Zea mays VATA_1 V-type proton ATPase catalytic subunit A [A0A3L6EKQ0]

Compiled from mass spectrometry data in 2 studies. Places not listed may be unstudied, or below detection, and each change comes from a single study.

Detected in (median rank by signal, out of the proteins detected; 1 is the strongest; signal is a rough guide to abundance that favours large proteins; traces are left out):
- callus: #490 of 1400 (1 study)
- root: #970 of 5200 (1 study)
- embryo: #810 of 1700 (1 study)

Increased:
- callus induced from immature embryo (one month) vs immature embryo — callus induced in culture from immature zygotic embryos of maize Tuxpeño VS-535 vs immature zygotic embryos of maize Tuxpeño VS-535 — 2.1-fold (n=3)